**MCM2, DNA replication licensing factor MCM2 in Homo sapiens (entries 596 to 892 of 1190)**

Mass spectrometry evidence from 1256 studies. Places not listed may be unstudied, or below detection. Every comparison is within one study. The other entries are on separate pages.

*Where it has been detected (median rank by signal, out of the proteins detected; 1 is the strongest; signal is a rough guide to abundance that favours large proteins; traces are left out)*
- myotubes; rank 1500 of 3500 (2 studies, 1000 to 2100)
- HFF-1 cells (Homo sapiens with Monkeypox virus); rank 1400 of 3000 (1 study)
- chronic lymphocytic leukemia cells; rank 1600 of 3800 (3 studies, 1500 to 2200)
- dermal fibroblasts; rank 1700 of 4000 (7 studies, 1100 to 2700)
- heart; rank 1400 of 2800 (1 study)
- cortical neurons; rank 1200 of 2200 (1 study)
- skeletal muscle; rank 1900 of 5100 (1 study)
- skin tumor; rank 2200 of 6500 (1 study)
- cancer cell lines; rank 2300 of 6900 (2 studies, 500 to 4000)
- pancreatic stroma; rank 2000 of 5300 (1 study)
- liver metastasis; rank 2300 of 7000 (1 study)
- endometrium; rank 1800 of 4000 (1 study)
- retinal pigment epithelium; rank 2400 of 7100 (1 study)
- intestinal epithelial cell monolayers; rank 2100 of 5500 (1 study)
- exocrine pancreas parenchyma; rank 2200 of 5900 (1 study)
- skin; rank 2000 of 4700 (5 studies, 880 to 3300)
- proximal tubular epithelial cells; rank 2300 of 6400 (1 study)
- kidney endothelial cells; rank 2700 of 8500 (1 study)
- peripheral blood mononuclear cells; rank 2300 of 6100 (4 studies, 860 to 2900)
- regulatory T cells; rank 1600 of 3100 (1 study)
- RMG-1 cells; rank 1500 of 2500 (1 study)
- cardiac microtissue; rank 1700 of 3300 (1 study)
- bone marrow mesenchymal progenitor cells; rank 1800 of 3500 (1 study)
- HFF cells infected with parasites (Toxoplasma gondii with Homo sapiens); rank 1900 of 4000 (1 study)
- lung tumor; rank 2200 of 4700 (5 studies, 1300 to 3400)
- rectal cancer; rank 2000 of 4000 (1 study)
- glioblastoma primary cells; rank 1800 of 3200 (1 study)
- UPMM2 cells; rank 1800 of 3000 (1 study)
- blastocyst; rank 2500 of 5800 (1 study)
- midbrain organoids; rank 2600 of 6300 (1 study)
- CD8+ T cell clones; rank 1800 of 2800 (1 study)
- colon mucosa; rank 2200 of 4600 (2 studies, 1700 to 2700)
- induced hepatocytes; rank 2500 of 5900 (1 study)
- colon; rank 2200 of 4400 (4 studies, 1700 to 3000)
- epidermis of skin equivalent; rank 2100 of 3700 (1 study)
- coronary artery endothelial cells; rank 2300 of 4700 (3 studies, 1500 to 2700)
- blood neutrophils; rank 2400 of 5000 (1 study)
- head and neck squamous cell carcinoma tumor; rank 3300 of 9200 (1 study)
- monocytes; rank 1800 of 2900 (2 studies, 1300 to 2400)
- lung endothelial cells; rank 3200 of 8500 (1 study)
- breast; rank 2800 of 6600 (2 studies, 960 to 4700)
- pancreas; rank 2800 of 6400 (1 study)
- iPSC-derived astrocytes; rank 2900 of 6800 (4 studies, 2000 to 3400)
- pancreatic tumor epithelium; rank 2000 of 3200 (1 study)
- 3D bone model; rank 2100 of 3300 (1 study)
- differentiated neurons; rank 2000 of 3200 (1 study)
- pancreatic neuroendocrine neoplasm; rank 3000 of 7000 (1 study)
- memory T cells; rank 2700 of 5500 (1 study)
- intracellular in epithelial cells (Pseudomonas aeruginosa with Homo sapiens); rank 2400 of 4200 (1 study)
- hepatic progenitor cells; rank 2100 of 3400 (1 study)
- prostate cancer organoids; rank 3200 of 7100 (1 study)
- Tig120 fibroblasts; rank 2200 of 3500 (1 study)
- CD4+CCR6+ T cells; rank 2700 of 5000 (1 study)
- glioblastoma tumor; rank 2200 of 3100 (1 study)
- endothelial colony forming cells; rank 3800 of 8300 (1 study)
- monocyte-derived mature dendritic cells; rank 2600 of 3900 (1 study)
- microglia; rank 3600 of 7200 (1 study)
- skin organoid epidermis; rank 3600 of 7100 (1 study)
- 2-cell embryo; rank 3300 of 6100 (1 study)
- left ventricle; rank 3500 of 6700 (2 studies, 3400 to 3600)
- urinary bladder; rank 2900 of 4600 (1 study)
- valve interstitial cells; rank 3800 of 7600 (1 study)
- monocyte-derived mature dendritic cells (Homo sapiens with Human alphaherpesvirus 1); rank 2700 of 3900 (1 study)
- synovial membrane; rank 3700 of 7000 (1 study)
- liver endothelial cells; rank 4100 of 8400 (1 study)
- liver; rank 3100 of 5000 (4 studies, 2400 to 5300)
- naive T cells; rank 3300 of 5400 (1 study)
- granulosa cells; rank 3300 of 5200 (2 studies, 2900 to 3600)
- hepatocytes; rank 3300 of 5200 (2 studies)
- iPSC-derived dopaminergic neurons; rank 4300 of 8800 (1 study)
- colon goblet cells; rank 3800 of 6800 (1 study)
- anterior lens capsule; rank 3500 of 5500 (1 study)
- pancreatic tumor; rank 4300 of 8200 (2 studies, 3500 to 5100)
- hepatic stellate cells; rank 3900 of 6400 (1 study)
- iPSC-derived endothelial cells; rank 4100 of 6700 (1 study)
- cardiac endothelial cells; rank 4700 of 8400 (1 study)
- organotypic epidermis; rank 4200 of 6700 (1 study)
- blood outgrowth endothelial cells; rank 5400 of 8300 (1 study)

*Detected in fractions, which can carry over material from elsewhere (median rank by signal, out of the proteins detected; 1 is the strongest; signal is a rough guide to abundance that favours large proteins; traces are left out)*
- HEK293T cells, gel filtration complex fractions; rank 26 of 1500 (1 study)
- HEK293 cells, chromatin; rank 53 of 4500 (1 study)
- Huh7 cells, cytoplasm; rank 110 of 5700 (1 study)
- primary NK cells, extracellular vesicles; rank 68 of 1700 (1 study)
- KBM-7 cells, chromatin; rank 110 of 3200 (1 study)
- fibroblasts, nucleus; rank 160 of 6600 (1 study)
- SiHa cells, cytoplasm; rank 100 of 2200 (1 study)
- K562 cells, NP-40-soluble fraction; rank 170 of 5400 (1 study)
- fibroblasts, nucleus (Homo sapiens with Murine respirovirus); rank 190 of 6600 (1 study)
- HEK293F cells, nucleus; rank 180 of 5100 (1 study)
- SU-DHL-5 cells, chromatin; rank 170 of 3400 (1 study)
- BEAS-2B cells, nucleus; rank 200 of 3600 (1 study)
- HEK293 cells, nucleus; rank 110 of 1200 (1 study)
- DiFi cells, extracellular nanoparticles; rank 120 of 1300 (1 study)
- pancreatic cancer cell lines, culture medium; rank 210 of 4100 (1 study)
- Jurkat cells, extracellular vesicles; rank 180 of 3100 (2 studies, 110 to 260)
- naive pluripotent stem cells, chromatin; rank 260 of 5600 (1 study)
- HEK293 cells, soluble fraction; rank 240 of 4300 (1 study)
- HL-60 cells, nucleus; rank 150 of 1600 (2 studies, 49 to 250)
- MDS-L cells, nucleus; rank 190 of 2400 (1 study)
- MIA PaCa-2 cells, membranes; rank 190 of 2300 (1 study)
- HCT116 cells, cytoplasm; rank 220 of 3000 (2 studies, 120 to 310)
- colorectal cancer cell lines, culture medium; rank 260 of 4100 (1 study)
- HEK293F cells, cytoplasm; rank 320 of 5700 (1 study)
- KG-1a cells, SMA-resistant membranes; rank 220 of 2700 (1 study)
- HEK293 cells, cytosol; rank 270 of 3500 (1 study)
- Jurkat cells, nucleus; rank 200 of 1900 (1 study)
- MCF-7 cells, extracellular vesicles; rank 220 of 2300 (2 studies, 190 to 260)
- HCT116 cells, nucleus; rank 280 of 3500 (3 studies, 46 to 300)
- PC-3 cells, membranes; rank 320 of 4600 (1 study)
- fibroblasts, cytosol (Homo sapiens with Murine respirovirus); rank 370 of 5900 (1 study)
- lung cancer cell lines, culture medium; rank 320 of 4100 (1 study)
- HAP1 cells, nucleus; rank 240 of 2400 (1 study)
- fibroblasts, cytosol; rank 390 of 6100 (1 study)
- U2OS cells, nucleus; rank 240 of 2300 (2 studies, 110 to 380)
- glioblastoma cells, culture medium; rank 240 of 2300 (1 study)
- Huh7 cells, nucleus; rank 340 of 4200 (1 study)
- HL-60 cells, SMA-resistant membranes; rank 190 of 1400 (1 study)
- HEK293 cells, polysome fractions 11-20; rank 250 of 2300 (1 study)
- kidney organoids, cellular fraction; rank 350 of 4100 (1 study)
- C-33 A cells, cytoplasm; rank 260 of 2300 (1 study)
- RPE1 cells, chromatin; rank 380 of 4600 (1 study)
- 16HBE14o- cells, extracellular vesicles; rank 160 of 830 (1 study)
- HEK293T cells, FUS droplets; rank 280 of 2400 (1 study)
- HEK293F cells, cytosol; rank 320 of 2900 (1 study)
- cancer-associated fibroblasts, culture medium; rank 380 of 4100 (1 study)
- BEAS-2B cells, cytoplasm; rank 370 of 3800 (1 study)
- MEG-01 cells, secretome; rank 290 of 2300 (1 study)
- HNSCC cell lines, culture medium; rank 330 of 3000 (1 study)
- HEK293 cells, nucleoplasm; rank 390 of 3700 (2 studies, 290 to 490)
- HEK293T cells, extracellular vesicles; rank 300 of 2100 (2 studies, 290 to 300)
- U937 cells, culture medium; rank 300 of 2100 (1 study)
- rhabdomyosarcoma cells, membranes; rank 460 of 4500 (1 study)
- OMM2.5 cells, extracellular vesicles; rank 290 of 1600 (1 study)
- BEL-1 cells, cell surface; rank 350 of 2300 (1 study)
- HBEC34-KT cells, culture medium; rank 530 of 5000 (1 study)
- H522 cells, culture medium; rank 260 of 1300 (1 study)
- virions (Zaire ebolavirus with Homo sapiens); rank 460 of 3300 (1 study)
- Huh7 cells, polysomes (Homo sapiens with Zika virus); rank 250 of 960 (1 study)
- AC16 cells, extracellular vesicles; rank 370 of 2000 (1 study)
- 16HBE14o- cells, microvesicles; rank 510 of 3800 (1 study)
- HEK293 cells, Sarkosyl-soluble fraction; rank 480 of 3300 (1 study)
- BLaER1 cells, chromatin; rank 580 of 4800 (1 study)
- MT-2 cells, culture medium (Homo sapiens with human T-lymphotropic virus 1); rank 240 of 830 (1 study)
- kidney organoids, extracellular matrix; rank 510 of 3500 (1 study)
- Huh7 cells, polysomes (Homo sapiens with Dengue virus); rank 250 of 880 (1 study)
- L363 cells, cell surface; rank 470 of 3000 (1 study)
- HCT116 cells, extracellular vesicles; rank 370 of 1800 (1 study)
- CD4+ T cells, extracellular vesicles; rank 280 of 1000 (1 study)
- KM12L4a cells, culture medium; rank 460 of 2700 (1 study)
- HEK293T cells, microsomes; rank 710 of 6400 (1 study)
- blood plasma, depleted of abundant proteins; rank 380 of 1800 (2 studies, 240 to 520)
- LAPC-4 cells, extracellular vesicles; rank 680 of 5600 (1 study)
- breast fibroblasts, extracellular vesicles; rank 310 of 1100 (1 study)
- ARH-77 cells, cell surface; rank 460 of 2500 (1 study)
- AMO-1 cells, cell surface; rank 450 of 2400 (2 studies, 250 to 650)
- OE21 cells, culture medium; rank 320 of 1200 (1 study)
- IMR-90 cells, soluble fraction; rank 790 of 7100 (1 study)
- Huh7 cells, culture medium; rank 360 of 1400 (1 study)
- SW480 cells, extracellular vesicles; rank 430 of 2000 (1 study)
- SUIT-2 cells, culture medium; rank 410 of 1900 (1 study)
- KOPN-8 cells, cell surface; rank 450 of 2100 (1 study)
- THP-1 cells, culture medium; rank 440 of 2000 (1 study)
- H1703 cells, culture medium; rank 330 of 1100 (1 study)
- A549 cells, culture medium; rank 540 of 2900 (2 studies, 410 to 660)
- MDA-MB-231 cells, sheddome supernatant; rank 460 of 2100 (1 study)
- U2OS cells, microtubule-enriched residue; rank 550 of 2800 (1 study)
- BV-173 cells, cell surface; rank 530 of 2500 (1 study)
- COLO 205 cells, extracellular vesicles; rank 490 of 2100 (1 study)
- HIPEC cells, extracellular vesicles (Homo sapiens with Human betaherpesvirus 5); rank 510 of 2300 (1 study)
- Expi293F cells, extracellular vesicles; rank 600 of 2900 (1 study)
- brain microvascular endothelial cells, extracellular vesicles; rank 440 of 1500 (1 study)
- MHCC97L cells, extracellular vesicles; rank 430 of 1500 (1 study)
- MOLM-14 cells, extracellular vesicles; rank 610 of 2800 (1 study)
- fetal cortex cerebroids, cellular CHAPS-soluble fraction; rank 600 of 2700 (1 study)
- MIA PaCa-2 cells, soluble fraction; rank 520 of 2000 (1 study)
- REH cells, cell surface; rank 550 of 2300 (1 study)
- KE-37 cells, centrosomes; rank 640 of 3000 (1 study)
- MDA-MB-468 cells, culture medium; rank 580 of 2400 (1 study)
- MIHA cells, extracellular vesicles; rank 500 of 1800 (1 study)
- HIPEC cells, extracellular vesicles; rank 570 of 2200 (1 study)
- MOLM-13 cells, mitochondria; rank 560 of 2100 (1 study)
- HCT116 cells, culture medium; rank 610 of 2400 (2 studies, 600 to 620)
- MIA PaCa-2 cells, culture medium; rank 630 of 2600 (2 studies, 560 to 700)
- T128 cells, cell surface; rank 660 of 2800 (1 study)
- RPMI 8226 cells, cell surface; rank 680 of 2900 (2 studies, 650 to 710)
- foreskin fibroblasts, nucleus; rank 860 of 4500 (1 study)
- HEK293 cells, culture medium; rank 650 of 2500 (1 study)
- fetal cortex cerebroids, soluble ECM fraction; rank 690 of 2800 (1 study)
- K562 cells, lysosomal insoluble fraction; rank 790 of 3600 (1 study)
- NCI-H358 cells in decellularized lung scaffold, extracellular matrix extract (Homo sapiens with Rattus norvegicus); rank 720 of 3000 (1 study)
- EBV B lymphoblastoid cells, cell surface; rank 720 of 2700 (1 study)
- COLO 205 cells, culture medium; rank 660 of 2200 (1 study)
- SEM cells, cell surface; rank 700 of 2400 (1 study)
- 16HBE14o- cells, microvesicles (Homo sapiens with Mycobacteroides abscessus); rank 1000 of 4500 (1 study)
- K562 cells, lysosomes; rank 920 of 3700 (1 study)
- H1299 cells, nuclear inclusions; rank 890 of 3300 (1 study)
- SW480 cells, culture medium; rank 940 of 3700 (2 studies, 600 to 1300)
- pancreatic cancer cell lines, cell surface; rank 950 of 3600 (1 study)
- MM.1S cells, cell surface; rank 860 of 2900 (1 study)
- LNCaP cells, extracellular vesicles; rank 1000 of 3800 (1 study)
- fibroblasts, organelles; rank 1300 of 6700 (1 study)
- neuroblastoma xenograft, plasma membrane; rank 1100 of 4000 (1 study)
- PC-3 cells, extracellular vesicles; rank 1000 of 3600 (1 study)
- LS1034 cells, culture medium; rank 1300 of 5700 (1 study)
- U2OS cells, mitochondria-enriched membranes; rank 1100 of 3900 (1 study)
- MDA-MB-231 cells, cytosol; rank 1200 of 4200 (1 study)
- fibroblasts, organelles (Homo sapiens with Murine respirovirus); rank 1500 of 6700 (1 study)
- IMR-90 cells, insoluble fraction; rank 2000 of 7300 (1 study)

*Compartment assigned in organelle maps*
- nucleus; NCI-H1568 cells, NCI-H1975 cells, NCI-H2009 cells, NCI-H727 cells, MRC-5 cells, fibroblasts, liver, HEK293 cells, SGBS adipocytes, SGBS preadipocytes, HCT116 cells
- cytosol (UniProt gives nucleus and chromosome); U2OS cells, THP-1 cells, HaCaT cells, CFBE41o- cells, A549 cells

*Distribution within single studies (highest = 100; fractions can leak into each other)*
- haematopoietic and lymphoid cancer cell lines 100, esophagus cancer cell lines 68, soft tissue cancer cell lines 65, ovary cancer cell lines 61, down to autonomic ganglia cancer cell lines 34
- HCC2157 cells 100, HCC1599 cells 78, MDA-MB-453 cells 75, HCC1937 cells 74, down to SUM185PE cells 39
- induced pluripotent stem cells 100, neural progenitor cells 41, cortical neurons 9
- embryoid bodies 100, induced pluripotent stem cells 97, foreskin fibroblasts 34
- embryonic stem cells 100, embryoid bodies 89, foreskin fibroblasts 50
- embryonic stem cells 100, embryoid bodies 75, foreskin fibroblasts 42
- BEL-1 cells cell surface 100, KOPN-8 cells cell surface 84, REH cells cell surface 68, SEM cells cell surface 46, down to SUP-B15 cells cell surface 24
- KG-1 cells 100, U-937 cells 87, THP-1 cells 81, NB4 cells 80, down to UT-7 cells 45
- SK-MEL-1 cells 100, SH-4 cells 87, RPMI-7951 cells 77, SK-MEL-3 cells 45, down to G-361 cells 19
- KYSE-270 cells 100, COR-L24 cells 59, SU.86.86 cells 50, TT cells 26
- PL45 cells 100, MIA PaCa-2 cells 83, Hs 766T cells 32, AsPC-1 cells 30
- embryonic stem cells 100, 2102Ep cells 87, foreskin fibroblasts 2
- induced pluripotent stem cells 100, HUVEC 7, iPSC-derived endothelial cells 2
- fractions of trophectoderm stem cells: whole 100
- Jurkat cells 100, HEK293T cells 60, CAL-33 cells 42, SK-N-AS cells 39
- Hep3B cells 100, HLE cells 91, Huh7 cells 89, HLF cells 88, down to SNU-387 cells 31
- Jurkat cells 100, K562 cells 82, LPS141 cells 65, NCI-H2030 cells 60, down to SK-MEL-2 cells 28
- Panc 10.05 cells 100, MIA PaCa-2 cells 54, HPAC cells 53, SW1990 cells 47, down to AsPC-1 cells 37
- Jurkat cells 100, K562 cells 66, MCF7 cells 63, U2OS cells 56, down to HepG2 cells 7
- Hep3B cells 100, HLE cells 90, Huh7 cells 89, HLF cells 87, down to SNU-387 cells 31
- GIN8 cells 100, GIN28 cells 71, GIN31 cells 45, astrocytes 15
- IGROV1 cells 100, A2780 cells 100, CaOV3 cells 83, JHOC-5 cells 67, down to OVSAHO cells 29
- fractions of neural stem cells: cytosol 100, whole 89, nucleus 32
- fractions of HEK293T cells: whole 100, microsomes 64, REEP5-positive ER membrane vesicles 38
- fractions of HEK293T cells: whole 100, microsomes 74, SEC61b-positive ER membrane vesicles 48
- fractions of MDA-MB-231 cells: small extracellular vesicles 100, large extracellular vesicles 32, blebbisomes 23, motile vesicles 13

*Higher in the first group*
- adrenocortical tumour vs normal adrenal tissue [adrenal gland tissue from children]: 2.6-fold (n=32)
- HIV-1 and SARS-CoV-2 co-infection vs mock [primary human brain astrocytes cultured from healthy cortical tissue]: 1.5-fold (n=3)
- EBV infection (2 days) vs uninfected [primary B cells isolated from human peripheral blood and cultured]: 1.7-fold (n=3)
- EBV infection (4 days) vs uninfected [primary B cells isolated from human peripheral blood and cultured]: 6.7-fold (n=3)
- EBV infection (7 days) vs uninfected [primary B cells isolated from human peripheral blood and cultured]: 6.3-fold (n=3)
- EBV infection (14 days) vs uninfected [primary B cells isolated from human peripheral blood and cultured]: 4.4-fold (n=3)
- EBV infection (28 days) vs uninfected [primary B cells isolated from human peripheral blood and cultured]: 3.8-fold (n=3)
- ARDS vs healthy control [sorted CD14++CD16- classical blood monocytes of adults]: 2.7-fold (n=4)
- 50 µM morphine (24 h) vs untreated [extracellular vesicles released by primary human brain microvascular endothelial cells grown in culture]: 2-fold (n=3)
- prototypic OROV BeAn infection vs mock [brain organoids derived from human induced pluripotent stem cells]: 1.7-fold (n=3)
- triple-negative breast tumor vs matched adjacent non-tumor tissue [surgically resected breast tissue from patients with triple-negative breast cancer]: 2.8-fold (n=9)
- 3D culture vs 2D culture [human C3A hepatocellular carcinoma cells]: 3.1-fold (n=3)
- anti-CD3/CD28 activation with IL-2 (24 h) vs unstimulated [human CD8+ T cells isolated from peripheral blood]: 15-fold (n=3)
- 48 h after BCR stimulation vs before stimulation [primary chronic lymphocytic leukemia B cells from peripheral blood of patients, cultured ex vivo]: 2.3-fold (n=6)
- 96 h after BCR stimulation vs before stimulation [primary chronic lymphocytic leukemia B cells from peripheral blood of patients, cultured ex vivo]: 6.8-fold (n=6)
- colorectal cancer tumor vs adjacent normal tissue [colon tissue from colorectal cancer patients]: 2.4-fold (n=45)
- colorectal adenocarcinoma vs matched benign colonic mucosa [colorectal adenocarcinoma tissue of colorectal cancer patients vs colonic mucosa of colorectal cancer patients]: 2.8-fold (n=15)
- active eosinophilic esophagitis vs controls without active disease [esophageal biopsies from people]: 2.1-fold (n=15)
- invasive carcinoma vs FOXJ1-negative epithelium [laser-microdissected epithelial cells from human fallopian tube lesions and high-grade serous carcinoma]: 3.1-fold (n=6)
- MG132 vs DMSO in complete medium [human HEK293T cells]: 1.6-fold (n=4)
- MG132 vs DMSO in cysteine-free medium [human HEK293T cells]: 1.8-fold (n=4)
- cysteine-free vs cysteine-containing medium, LRRC58 siRNA [human HEK293T cells]: 1.7-fold (n=3)
- HCMV infection (72 h) vs mock, in ZAP knockout cells [human HFF-1 foreskin fibroblasts]: 1.7-fold (n=4)
- ATG12 knockout vs wild type [day-12 induced neurons derived from human H9 embryonic stem cells]: 1.5-fold (n=3)
- iPSC 201B7 vs parental dermal fibroblasts [human induced pluripotent stem cells 201B7 vs human dermal fibroblasts HDF1388 in culture]: 7.1-fold (n=3)
- lesional vs non-lesional skin of psoriasis patients [laser-microdissected inner epidermis (excluding stratum corneum) of human skin biopsies]: 1.7-fold (n=8)
- lesional psoriasis skin vs healthy control skin [laser-microdissected inner epidermis (excluding stratum corneum) of human skin biopsies]: 2-fold (n=8)
- JC polyomavirus infection (day 14) vs mock infection [small extracellular vesicles from the supernatant of human iPSC-derived astrocytes]: quantified only in JCPyV D14 (n=4)
- JC polyomavirus infection (day 21) vs mock infection [small extracellular vesicles from the supernatant of human iPSC-derived astrocytes]: quantified only in JCPyV D21 (n=4)
- JC polyomavirus infection (day 28) vs mock infection [small extracellular vesicles from the supernatant of human iPSC-derived astrocytes]: quantified only in JCPyV D28 (n=4)
- passage 0 vs day 17 of differentiation [human induced pluripotent stem cells differentiated into keratinocytes in culture]: 1.8-fold (n=5)
- HSV-1 (MOI 1, 5 days) vs mock infection [human iPSC-derived (KOLF2.1J) neurons differentiated for 21 days]: 1.7-fold (n=3)
- chronic BRAF-inhibitor resistant vs parental, both DMSO-treated [human K029A melanoma cells]: 2.2-fold (n=3)
- PUM2 siRNA vs non-targeting siRNA [human KGN granulosa tumor cells]: 1.7-fold (n=3)
- day 34 vs day 22 of differentiation [kidney organoids differentiated from human induced pluripotent stem cells]: 1.7-fold (n=3)
- hepatocellular carcinoma tumor vs adjacent non-tumor tissue [liver tissue from patients with hepatocellular carcinoma]: 11-fold (n=124)
- hepatocellular carcinoma tumor vs matched adjacent non-tumor tissue [liver tissue of hepatocellular carcinoma patients]: 13-fold (n=8)
- lymphocyte-rich hepatocellular carcinoma vs adjacent normal tissue [formalin-fixed paraffin-embedded liver tissue from patients with hepatocellular carcinoma]: 4.7-fold (n=13)
- lung tumor vs normal tumor-adjacent tissue [lung tissue of non-small cell lung cancer patients]: 3.2-fold (n=25)
- squamous cell carcinoma vs adenocarcinoma [early-stage non-small cell lung cancer tumours]: 1.7-fold (n=32)
- large cell carcinoma vs adenocarcinoma [early-stage non-small cell lung cancer tumours]: 1.7-fold (n=22)
- large cell neuroendocrine carcinoma vs adenocarcinoma [early-stage non-small cell lung cancer tumours]: 2.9-fold (n=10)
- squamous cell carcinoma vs adenocarcinoma [primary non-small cell lung tumours from patients]: 2.5-fold (n=24)
- actinomycin D (18 h) vs untreated [human MDA-MB-231 breast cancer cells]: 1.8-fold (n=5)
- pancreatoblastoma vs normal [formalin-fixed paraffin-embedded pancreas tissue from people]: 10-fold (n=9)
- pancreatoblastoma vs acinar cell carcinoma [formalin-fixed paraffin-embedded pancreas tissue from people]: 4.1-fold (n=10)
- fragile X syndrome vs control [neurons differentiated from human pluripotent stem cells]: 2.1-fold (n=4)
- signet ring carcinoma cells vs non-cancerous epithelial cells [laser-microdissected cells from formalin-fixed prostate tissue of a patient with signet ring cell carcinoma]: 5.3-fold (n=3)
- STAU1 knockdown vs control [human RD embryonal rhabdomyosarcoma cells]: 1.7-fold (n=3)
- 12 h after enzymatic dissociation vs undissociated monolayer [human induced pluripotent stem cell-derived retinal pigment epithelium monolayers]: 1.3-fold (n=3)
- 48 h after enzymatic dissociation vs undissociated monolayer [human induced pluripotent stem cell-derived retinal pigment epithelium monolayers]: 2.6-fold (n=3)
- palbociclib alone (enlarged) vs palbociclib plus Torin1 for 6 days [human RPE1 cells arrested in G1 with palbociclib]: 2.4-fold (n=3)
- enlarged cells vs contact-inhibited cells, both in palbociclib for 6 days [human RPE1 cells arrested in G1 with palbociclib]: 2.8-fold (n=3)
- 2 days after wounding vs 1 day after wounding [full-thickness skin biopsies from leg wounds of healthy older adults]: 1.6-fold (n=14)
- 7 days after wounding vs 1 day after wounding [full-thickness skin biopsies from leg wounds of healthy older adults]: 1.5-fold (n=14)
- MVA infection (12 h) vs mock-infected (12 h) [PMA-differentiated human THP-1 macrophages]: 1.5-fold (n=2)
- MVA infection with cytosine arabinoside (12 h) vs mock-infected (12 h) [PMA-differentiated human THP-1 macrophages]: 1.5-fold (n=2)
- type B3 thymoma vs type A thymoma [human thymus tissue]: 4.4-fold (n=5)

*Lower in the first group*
- 6 Gy irradiation (48 h) vs untreated, in PBRM1 knockout cells [human 1BR3-hTERT immortalized fibroblasts]: 3.5-fold (n=2)
- vemurafenib (24 h) vs untreated [human A375 melanoma cells]: 1.7-fold (n=3)
- actinomycin D + nutlin-3a vs untreated [human A549 lung carcinoma cells (lysate)]: 2.6-fold (n=3)
- bleomycin (60 ug/mL, 72 h) vs DMSO control [human A549 lung adenocarcinoma cells]: 6.6-fold (n=5)